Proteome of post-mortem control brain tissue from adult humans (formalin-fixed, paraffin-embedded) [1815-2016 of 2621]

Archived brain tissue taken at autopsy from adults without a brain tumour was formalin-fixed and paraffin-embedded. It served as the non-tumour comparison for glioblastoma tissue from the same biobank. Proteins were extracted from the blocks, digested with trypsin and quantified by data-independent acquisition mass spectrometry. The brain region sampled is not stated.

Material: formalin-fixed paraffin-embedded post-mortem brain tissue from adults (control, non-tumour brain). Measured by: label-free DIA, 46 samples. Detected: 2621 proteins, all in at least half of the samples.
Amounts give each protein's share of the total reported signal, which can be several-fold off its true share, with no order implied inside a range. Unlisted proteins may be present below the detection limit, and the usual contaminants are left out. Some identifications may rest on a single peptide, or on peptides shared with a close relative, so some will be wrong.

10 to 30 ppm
gene	protein
ACAD9	Complex I assembly factor ACAD9, mitochondrial
ACYP1	Acylphosphatase-1
AP3S2	AP-3 complex subunit sigma-2
APOA4	Apolipoprotein A-IV
AQP1	Aquaporin-1
ARHGAP26	Rho GTPase-activating protein 26
ARHGAP44	Rho GTPase-activating protein 44
ARMC10	Armadillo repeat-containing protein 10
ASPSCR1	Tether containing UBX domain for GLUT4
ATG9A	Autophagy-related protein 9A
ATXN2L	Ataxin-2-like protein
BAG3	BAG family molecular chaperone regulator 3
CADM1	Cell adhesion molecule 1
CAMKK2	Calcium/calmodulin-dependent protein kinase kinase 2
CAPN5	Calpain-5
CASK	Peripheral plasma membrane protein CASK
CDIPT	CDP-diacylglycerol--inositol 3-phosphatidyltransferase
CDK14	Cyclin-dependent kinase 14
CHMP4A	Charged multivesicular body protein 4a
CLCC1	Chloride channel CLIC-like protein 1
CLUH	Clustered mitochondria protein homolog
CMPK2	UMP-CMP kinase 2, mitochondrial
COA3	Cytochrome c oxidase assembly factor 3 homolog, mitochondrial
COL12A1	Collagen alpha-1(XII) chain
COL14A1	Collagen alpha-1(XIV) chain
COL21A1	Collagen alpha-1(XXI) chain
COPB1	Coatomer subunit beta
CORO7	Coronin-7
CPQ	Carboxypeptidase Q
CRACDL	CRACD-like protein
CSK	Tyrosine-protein kinase CSK
CUL3	Cullin-3
CYB5B	Cytochrome b5 type B
CYLD	Ubiquitin carboxyl-terminal hydrolase CYLD
DDX6	Probable ATP-dependent RNA helicase DDX6
DHX15	ATP-dependent RNA helicase DHX15
DNPH1	5-hydroxymethyl-dUMP N-hydrolase
DOCK4	Dedicator of cytokinesis protein 4
DPP10	Inactive dipeptidyl peptidase 10
EARS2	Nondiscriminating glutamyl-tRNA synthetase EARS2, mitochondrial
EIF4A3	Eukaryotic initiation factor 4A-III
EMILIN1	EMILIN-1
EPM2AIP1	EPM2A-interacting protein 1
EPN2	Epsin-2
ERMP1	Endoplasmic reticulum metallopeptidase 1
ETF1	Eukaryotic peptide chain release factor subunit 1
EXOC4	Exocyst complex component 4
FAM171A1	Protein FAM171A1
FECH	Ferrochelatase, mitochondrial
FERMT2	Fermitin family homolog 2
FUS	RNA-binding protein FUS
FXYD6	FXYD domain-containing ion transport regulator 6
GAD1	Glutamate decarboxylase 1
GFOD1	Glucose-fructose oxidoreductase domain-containing protein 1
GPSM1	G-protein-signaling modulator 1
GRIPAP1	GRIP1-associated protein 1
GSTK1	Glutathione S-transferase kappa 1
GUCY1B1	Guanylate cyclase soluble subunit beta-1
HBG1	Hemoglobin subunit gamma-1
HDDC2	5'-deoxynucleotidase HDDC2
HIP1	Huntingtin-interacting protein 1
HIP1R	Huntingtin-interacting protein 1-related protein
HLA-C	HLA class I histocompatibility antigen, C alpha chain
HPCA	Neuron-specific calcium-binding protein hippocalcin
HSDL2	Hydroxysteroid dehydrogenase-like protein 2
HTRA2	Serine protease HTRA2, mitochondrial
HYCC2	Hyccin 2
IARS1	Isoleucine--tRNA ligase, cytoplasmic
IPO7	Importin-7
KAZN	Kazrin
KCNA2	Potassium voltage-gated channel subfamily A member 2
KIF2A	Kinesin-like protein KIF2A
KPNA6	Importin subunit alpha-7
KTN1	Kinectin
LARS2	Leucine--tRNA ligase, mitochondrial
LEMD2	LEM domain-containing protein 2
LSS	Lanosterol synthase
LUZP1	Leucine zipper protein 1
LYPLAL1	Lysophospholipase-like protein 1
LYSMD2	LysM and putative peptidoglycan-binding domain-containing protein 2
MADD	MAP kinase-activating death domain protein
MAGI2	Membrane-associated guanylate kinase, WW and PDZ domain-containing protein 2
MARK1	Serine/threonine-protein kinase MARK1
MCCC1	Methylcrotonoyl-CoA carboxylase subunit alpha, mitochondrial
MCRIP1	Mapk-regulated corepressor-interacting protein 1
MECR	Enoyl-[acyl-carrier-protein] reductase, mitochondrial
MFN2	Mitofusin-2
MYEF2	Myelin expression factor 2
MYL9	Myosin regulatory light polypeptide 9
NBEA	Neurobeachin
NDUFAF4	NADH dehydrogenase [ubiquinone] 1 alpha subcomplex assembly factor 4
NEO1	Neogenin
NME1	Nucleoside diphosphate kinase A
NOVA1	RNA-binding protein Nova-1
NRAS	GTPase NRas
NRIP2	Nuclear receptor-interacting protein 2
NUP93	Nuclear pore complex protein Nup93
OSGEP	tRNA N6-adenosine threonylcarbamoyltransferase
PAK2	Serine/threonine-protein kinase PAK 2
PAM	Peptidyl-glycine alpha-amidating monooxygenase
PCNP	PEST proteolytic signal-containing nuclear protein
PDAP1	28 kDa heat- and acid-stable phosphoprotein
PKIG	cAMP-dependent protein kinase inhibitor gamma
PKP4	Plakophilin-4
PLAAT3	Phospholipase A and acyltransferase 3
PLCD3	1-phosphatidylinositol 4,5-bisphosphate phosphodiesterase delta-3
PLCL1	Inactive phospholipase C-like protein 1
PLEKHA2	Pleckstrin homology domain-containing family A member 2
PLXNA1	Plexin-A1
PLXNB2	Plexin-B2
POLR2M	
PREX1	Phosphatidylinositol 3,4,5-trisphosphate-dependent Rac exchanger 1 protein
PRKCA	Protein kinase C alpha type
PRKRA	Interferon-inducible double-stranded RNA-dependent protein kinase activator A
PRRT3	Proline-rich transmembrane protein 3
PRUNE1	Exopolyphosphatase PRUNE1
PSMC5	26S proteasome regulatory subunit 8
PSMD11	26S proteasome non-ATPase regulatory subunit 11
PSMD3	26S proteasome non-ATPase regulatory subunit 3
RAB4B	Ras-related protein Rab-4B
RAB8B	Ras-related protein Rab-8B
RANGAP1	Ran GTPase-activating protein 1
RAP1GAP2	Rap1 GTPase-activating protein 2
RBM14	RNA-binding protein 14
RDH11	Retinol dehydrogenase 11
RELCH	RAB11-binding protein RELCH
RGS7	Regulator of G-protein signaling 7
RHOT1	Mitochondrial Rho GTPase 1
RNPEP	Aminopeptidase B
RPL30	Large ribosomal subunit protein eL30
RPL9	Large ribosomal subunit protein uL6
RRBP1	Ribosome-binding protein 1
RRM2B	Ribonucleoside-diphosphate reductase subunit M2 B
RTN4RL2	Reticulon-4 receptor-like 2
SARS2	Serine--tRNA ligase, mitochondrial
SBDS	Ribosome maturation protein SBDS
SDSL	Serine dehydratase-like
SEL1L	Protein sel-1 homolog 1
SEMA7A	Semaphorin-7A
SEPTIN10	Septin-10
SEZ6L2	Seizure 6-like protein 2
SH3GL1	Endophilin-A2
SHFL	Shiftless antiviral inhibitor of ribosomal frameshifting protein
SLC25A24	Mitochondrial adenyl nucleotide antiporter SLC25A24
SLC25A25	Mitochondrial adenyl nucleotide antiporter SLC25A25
SLC30A9	Proton-coupled zinc antiporter SLC30A9, mitochondrial
SNTA1	Alpha-1-syntrophin
SNX4	Sorting nexin-4
SORBS2	Sorbin and SH3 domain-containing protein 2
SPCS3	Signal peptidase complex subunit 3
SPON1	Spondin-1
SPR	Sepiapterin reductase
SRP68	Signal recognition particle subunit SRP68
SRPK2	SRSF protein kinase 2
SRRM1	Serine/arginine repetitive matrix protein 1
SSB	Lupus La protein
SST	Somatostatin
STARD7	StAR-related lipid transfer protein 7, mitochondrial
STUB1	E3 ubiquitin-protein ligase CHIP
SUN2	SUN domain-containing protein 2
SYNGR2	Synaptogyrin-2
SYNJ2BP	Synaptojanin-2-binding protein
SYT7	Synaptotagmin-7
TAPBP	Tapasin
TAX1BP1	Tax1-binding protein 1
TBC1D9B	TBC1 domain family member 9B
THTPA	Thiamine-triphosphatase
TMED9	Transmembrane emp24 domain-containing protein 9
TMEM33	Transmembrane protein 33
TMEM43	Transmembrane protein 43
TMEM9B	Transmembrane protein 9B
TNPO1	Transportin-1
TNS1	Tensin-1
TPD52	Tumor protein D52
TTC9	Tetratricopeptide repeat protein 9A
TUBAL3	Tubulin alpha chain-like 3
UBA3	NEDD8-activating enzyme E1 catalytic subunit
UBXN4	UBX domain-containing protein 4
UROS	
UTRN	Utrophin
VCPIP1	Deubiquitinating protein VCPIP1
VPS28	Vacuolar protein sorting-associated protein 28 homolog
VPS4B	Vacuolar protein sorting-associated protein 4B
VPS51	Vacuolar protein sorting-associated protein 51 homolog
VWA5A	von Willebrand factor A domain-containing protein 5A
WASF2	Actin-binding protein WASF2
WIPF1	WAS/WASL-interacting protein family member 1
WNK2	Serine/threonine-protein kinase WNK2
YBX1	Y-box-binding protein 1

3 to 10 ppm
symbol	name
ABRAXAS2	BRISC complex subunit Abraxas 2
CBARP	Voltage-dependent calcium channel beta subunit-associated regulatory protein
COA6	Cytochrome c oxidase assembly factor 6 homolog
H2BC1	Histone H2B type 1-A
INPP4A	Inositol polyphosphate-4-phosphatase type I A
MRPS23	Small ribosomal subunit protein mS23
MTMR9	Myotubularin-related protein 9
QNG1	Queuosine 5'-phosphate N-glycosylase/hydrolase
SLC44A2	Choline transporter-like protein 2
SMS	Spermine synthase
SNRNP70	U1 small nuclear ribonucleoprotein 70 kDa
SUMF2	Inactive C-alpha-formylglycine-generating enzyme 2
TIMM44	Mitochondrial import inner membrane translocase subunit TIM44